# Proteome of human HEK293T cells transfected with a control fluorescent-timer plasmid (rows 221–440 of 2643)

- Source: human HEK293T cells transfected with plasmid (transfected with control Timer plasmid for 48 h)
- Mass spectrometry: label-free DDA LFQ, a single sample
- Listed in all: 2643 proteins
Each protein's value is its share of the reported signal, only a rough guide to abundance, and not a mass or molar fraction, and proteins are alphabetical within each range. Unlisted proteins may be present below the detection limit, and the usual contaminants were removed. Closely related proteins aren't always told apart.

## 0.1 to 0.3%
gene,protein_id,protein_name
SARS1,P49591,"Serine--tRNA ligase, cytoplasmic"
SERBP1,Q8NC51,SERPINE1 mRNA-binding protein 1

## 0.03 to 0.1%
symbol,accession,description
ACADM,P11310,"Medium-chain specific acyl-CoA dehydrogenase, mitochondrial"
ACAT1,P24752,"Acetyl-CoA acetyltransferase, mitochondrial"
ACAT2,Q9BWD1,"Acetyl-CoA acetyltransferase, cytosolic"
ACO2,Q99798,"Aconitate hydratase, mitochondrial"
ACTN1,P12814,Alpha-actinin-1
ACTR2,P61160,Actin-related protein 2
ACTR3,P61158,Actin-related protein 3
ADSL,P30566,Adenylosuccinate lyase
ADSS2,P30520,Adenylosuccinate synthetase isozyme 2
AKR1B1,P15121,Aldo-keto reductase family 1 member B1
ALDH7A1,P49419,Alpha-aminoadipic semialdehyde dehydrogenase
ANP32B,Q92688,Acidic leucine-rich nuclear phosphoprotein 32 family member B
ANP32E,Q9BTT0,Acidic leucine-rich nuclear phosphoprotein 32 family member E
ANXA2/ANXA2P2,P07355,Annexin A2
APRT,P07741,Adenine phosphoribosyltransferase
ARCN1,P48444,Coatomer subunit delta
ARHGDIA,P52565,Rho GDP-dissociation inhibitor 1
ATP6V1A,P38606,V-type proton ATPase catalytic subunit A
BOLA2,Q9H3K6,BolA-like protein 2
BSG,P35613,Basigin
BTF3,P20290,Transcription factor BTF3
CAPZA1,P52907,F-actin-capping protein subunit alpha-1
CAPZB,P47756,F-actin-capping protein subunit beta
CBX3,Q13185,Chromobox protein homolog 3
CDC37,Q16543,Hsp90 co-chaperone Cdc37
CDV3,Q9UKY7,Protein CDV3 homolog
COPA,P53621,Coatomer subunit alpha
COPB1,P53618,Coatomer subunit beta
CTPS1,P17812,CTP synthase 1
CYCS,P99999,Cytochrome c
DCTN2,Q13561,Dynactin subunit 2
DDB1,Q16531,DNA damage-binding protein 1
DDX1,Q92499,ATP-dependent RNA helicase DDX1
DDX17,Q92841,Probable ATP-dependent RNA helicase DDX17
DDX3X/DDX3Y,O00571,ATP-dependent RNA helicase DDX3X
DFFA,O00273,DNA fragmentation factor subunit alpha
DIAPH1,O60610,Protein diaphanous homolog 1
DLD,P09622,"Dihydrolipoyl dehydrogenase, mitochondrial"
DNAJA1,P31689,DnaJ homolog subfamily A member 1
DPYSL5,Q9BPU6,Dihydropyrimidinase-related protein 5
DUT,P33316,"Deoxyuridine 5'-triphosphate nucleotidohydrolase, mitochondrial"
ECHS1,P30084,"Enoyl-CoA hydratase, mitochondrial"
EFTUD2,Q15029,116 kDa U5 small nuclear ribonucleoprotein component
EIF1AX/EIF1AY,P47813,"Eukaryotic translation initiation factor 1A, X-chromosomal"
EIF2S1,P05198,Eukaryotic translation initiation factor 2 subunit 1
EIF3B,P55884,Eukaryotic translation initiation factor 3 subunit B
EIF3C/EIF3CL,Q99613,Eukaryotic translation initiation factor 3 subunit C
EIF3E,P60228,Eukaryotic translation initiation factor 3 subunit E
EIF3I,Q13347,Eukaryotic translation initiation factor 3 subunit I
EIF3L,Q9Y262,Eukaryotic translation initiation factor 3 subunit L
EIF4B,P23588,Eukaryotic translation initiation factor 4B
EIF5,P55010,Eukaryotic translation initiation factor 5
ENAH,Q8N8S7,Protein enabled homolog
EPB41L2,O43491,Band 4.1-like protein 2
ERP29,P30040,Endoplasmic reticulum resident protein 29
ETFA,P13804,"Electron transfer flavoprotein subunit alpha, mitochondrial"
ETFB,P38117,Electron transfer flavoprotein subunit beta
EZR,P15311,Ezrin
FABP5,Q01469,Fatty acid-binding protein 5
FH,P07954,"Fumarate hydratase, mitochondrial"
FKBP1A,P62942,Peptidyl-prolyl cis-trans isomerase FKBP1A
FKBP3,Q00688,Peptidyl-prolyl cis-trans isomerase FKBP3
FMC1/LUC7L2,Q96HJ9,Protein FMC1 homolog
FUBP1,Q96AE4,Far upstream element-binding protein 1
G3BP2,Q9UN86,Ras GTPase-activating protein-binding protein 2
GLOD4,Q9HC38,Glyoxalase domain-containing protein 4
GLRX3,O76003,Glutaredoxin-3
GOT1,P17174,"Aspartate aminotransferase, cytoplasmic"
GOT2,P00505,"Aspartate aminotransferase, mitochondrial"
GRHPR,Q9UBQ7,Glyoxylate reductase/hydroxypyruvate reductase
GSPT1/GSPT2,P15170,Eukaryotic peptide chain release factor GTP-binding subunit ERF3A
GSTO1,P78417,Glutathione S-transferase omega-1
HARS1,P12081,"Histidine--tRNA ligase, cytoplasmic"
HDGF,P51858,Hepatoma-derived growth factor
HDLBP,Q00341,Vigilin
HINT1,P49773,Adenosine 5'-monophosphoramidase HINT1
HMGB2,P26583,High mobility group protein B2
HNRNPA0,Q13151,Heterogeneous nuclear ribonucleoprotein A0
HNRNPH3,P31942,Heterogeneous nuclear ribonucleoprotein H3
HNRNPR,O43390,Heterogeneous nuclear ribonucleoprotein R
HSD17B10,Q99714,3-hydroxyacyl-CoA dehydrogenase type-2
HSPA4L,O95757,Heat shock 70 kDa protein 4L
HUWE1,Q7Z6Z7,E3 ubiquitin-protein ligase HUWE1
IDH1,O75874,Isocitrate dehydrogenase [NADP] cytoplasmic
IDH2,P48735,"Isocitrate dehydrogenase [NADP], mitochondrial"
ILF2,Q12905,Interleukin enhancer-binding factor 2
IPO4,Q8TEX9,Importin-4
IPO7,O95373,Importin-7
KIF5B,P33176,Kinesin-1 heavy chain
KPNA2,P52292,Importin subunit alpha-1
LAP3,P28838,Cytosol aminopeptidase
LRPPRC,P42704,"Leucine-rich PPR motif-containing protein, mitochondrial"
MAPRE1,Q15691,Microtubule-associated protein RP/EB family member 1
MAT2A,P31153,S-adenosylmethionine synthase isoform type-2
MCM5,P33992,DNA replication licensing factor MCM5
MCM6,Q14566,DNA replication licensing factor MCM6
MIF,P14174,Macrophage migration inhibitory factor
MYL12A/MYL12B/MYL9,P19105,Myosin regulatory light chain 12A
NAA10,P41227,N-alpha-acetyltransferase 10
NAA15,Q9BXJ9,"N-alpha-acetyltransferase 15, NatA auxiliary subunit"
NACA,Q13765,Nascent polypeptide-associated complex subunit alpha
NAMPT,P43490,Nicotinamide phosphoribosyltransferase
NANS,Q9NR45,N-acetylneuraminate-9-phosphate synthase
NEDD8,Q15843,Ubiquitin-like protein NEDD8
NONO,Q15233,Non-POU domain-containing octamer-binding protein
NSUN2,Q08J23,RNA cytosine C(5)-methyltransferase NSUN2
NUTF2,P61970,Nuclear transport factor 2
OAT,P04181,"Ornithine aminotransferase, mitochondrial"
OLA1,Q9NTK5,Obg-like ATPase 1
OTUB1,Q96FW1,Ubiquitin thioesterase OTUB1
PA2G4,Q9UQ80,Proliferation-associated protein 2G4
PABPC4,Q13310,Polyadenylate-binding protein 4
PCMT1,P22061,Protein-L-isoaspartate(D-aspartate) O-methyltransferase
PDLIM1,O00151,PDZ and LIM domain protein 1
PFAS,O15067,Phosphoribosylformylglycinamidine synthase
PFDN2,Q9UHV9,Prefoldin subunit 2
PGM1,P36871,Phosphoglucomutase-1
PITPNB,P48739,Phosphatidylinositol transfer protein beta isoform
PNP,P00491,Purine nucleoside phosphorylase
PPM1G,O15355,Protein phosphatase 1G
PRDX3,P30048,"Thioredoxin-dependent peroxide reductase, mitochondrial"
PRDX4,Q13162,Peroxiredoxin-4
PRKDC,P78527,DNA-dependent protein kinase catalytic subunit
PRMT5,O14744,Protein arginine N-methyltransferase 5
PRPF8,Q6P2Q9,Pre-mRNA-processing-splicing factor 8
PRPS1,P60891,Ribose-phosphate pyrophosphokinase 1
PSMA1,P25786,Proteasome subunit alpha type-1
PSMA2,P25787,Proteasome subunit alpha type-2
PSMA3,P25788,Proteasome subunit alpha type-3
PSMA5,P28066,Proteasome subunit alpha type-5
PSMA6,P60900,Proteasome subunit alpha type-6
PSMA7,O14818,Proteasome subunit alpha type-7
PSMB1,P20618,Proteasome subunit beta type-1
PSMB4,P28070,Proteasome subunit beta type-4
PSMC1,P62191,26S proteasome regulatory subunit 4
PSMC2,P35998,26S proteasome regulatory subunit 7
PSMC3,P17980,26S proteasome regulatory subunit 6A
PSMC5,P62195,26S proteasome regulatory subunit 8
PSMC6,P62333,26S proteasome regulatory subunit 10B
PSMD1,Q99460,26S proteasome non-ATPase regulatory subunit 1
PSMD10,O75832,26S proteasome non-ATPase regulatory subunit 10
PSMD13,Q9UNM6,26S proteasome non-ATPase regulatory subunit 13
PSMD3,O43242,26S proteasome non-ATPase regulatory subunit 3
PSMD6,Q15008,26S proteasome non-ATPase regulatory subunit 6
PSMD7,P51665,26S proteasome non-ATPase regulatory subunit 7
PTBP1,P26599,Polypyrimidine tract-binding protein 1
PTMA,P06454,Prothymosin alpha
PUF60,Q9UHX1,Poly(U)-binding-splicing factor PUF60
QARS1,P47897,Glutamine--tRNA ligase
RAB11B,Q15907,Ras-related protein Rab-11B
RAB1A,P62820,Ras-related protein Rab-1A
RAB7A,P51149,Ras-related protein Rab-7a
RANGAP1,P46060,Ran GTPase-activating protein 1
RBMX,P38159,"RNA-binding motif protein, X chromosome"
RHOA,P61586,Transforming protein RhoA
RNPEP,Q9H4A4,Aminopeptidase B
RPA2,P15927,Replication protein A 32 kDa subunit
RPL10,P27635,Large ribosomal subunit protein uL16
RPL10A,P62906,Large ribosomal subunit protein uL1
RPL12,P30050,Large ribosomal subunit protein uL11
RPL13,P26373,Large ribosomal subunit protein eL13
RPL17,P18621,Large ribosomal subunit protein uL22
RPL18,Q07020,Large ribosomal subunit protein eL18
RPL19,P84098,Large ribosomal subunit protein eL19
RPL5,P46777,Large ribosomal subunit protein uL18
RPL7,P18124,Large ribosomal subunit protein uL30
RPL7A,P62424,Large ribosomal subunit protein eL8
RPL8,P62917,Large ribosomal subunit protein uL2
RPS10/RPS10P5,P46783,Small ribosomal subunit protein eS10
RPS11,P62280,Small ribosomal subunit protein uS17
RPS14,P62263,Small ribosomal subunit protein uS11
RPS17,P08708,Small ribosomal subunit protein eS17
RPS18,P62269,Small ribosomal subunit protein uS13
RPS19,P39019,Small ribosomal subunit protein eS19
RPS26/RPS26P11,P62854,Small ribosomal subunit protein eS26
RPS28,P62857,Small ribosomal subunit protein eS28
RPS5,P46782,Small ribosomal subunit protein uS7
RPS6,P62753,Small ribosomal subunit protein eS6
RPS7,P62081,Small ribosomal subunit protein eS7
RPS8,P62241,Small ribosomal subunit protein eS8
RPS9,P46781,Small ribosomal subunit protein uS4
RTCB,Q9Y3I0,RNA-splicing ligase RtcB homolog
RUVBL2,Q9Y230,RuvB-like 2
SERPINH1,P50454,Serpin H1
SF3A1,Q15459,Splicing factor 3A subunit 1
SF3B3,Q15393,Splicing factor 3B subunit 3
SLC3A2,P08195,Amino acid transporter heavy chain SLC3A2
SND1,Q7KZF4,Staphylococcal nuclease domain-containing protein 1
SNRNP200,O75643,U5 small nuclear ribonucleoprotein 200 kDa helicase
SOD1,P00441,Superoxide dismutase [Cu-Zn]
SRRT,Q9BXP5,Serrate RNA effector molecule homolog
SRSF1,Q07955,Serine/arginine-rich splicing factor 1
SRSF2,Q01130,Serine/arginine-rich splicing factor 2
SRSF7,Q16629,Serine/arginine-rich splicing factor 7
SSBP1,Q04837,"Single-stranded DNA-binding protein, mitochondrial"
STMN1,P16949,Stathmin
STRAP,Q9Y3F4,Serine-threonine kinase receptor-associated protein
TALDO1,P37837,Transaldolase
TNPO1,Q92973,Transportin-1
TPR,P12270,Nucleoprotein TPR
TSN,Q15631,Translin
TTLL12,Q14166,Tubulin--tyrosine ligase-like protein 12
TXNDC5,Q8NBS9,Thioredoxin domain-containing protein 5
UBAP2L,Q14157,Ubiquitin-associated protein 2-like
UBE2L3,P68036,Ubiquitin-conjugating enzyme E2 L3
UBE2N/UBE2NL,P61088,Ubiquitin-conjugating enzyme E2 N
UBQLN1,Q9UMX0,Ubiquilin-1
UBR4,Q5T4S7,E3 ubiquitin-protein ligase UBR4
UCHL3,P15374,Ubiquitin carboxyl-terminal hydrolase isozyme L3
USO1,O60763,General vesicular transport factor p115
USP5,P45974,Ubiquitin carboxyl-terminal hydrolase 5
VARS1,P26640,Valine--tRNA ligase
WARS1,P23381,"Tryptophan--tRNA ligase, cytoplasmic"
YBX1,P67809,Y-box-binding protein 1
YBX3,P16989,Y-box-binding protein 3
YWHAG,P61981,14-3-3 protein gamma
YWHAH,Q04917,14-3-3 protein eta
YWHAQ,P27348,14-3-3 protein theta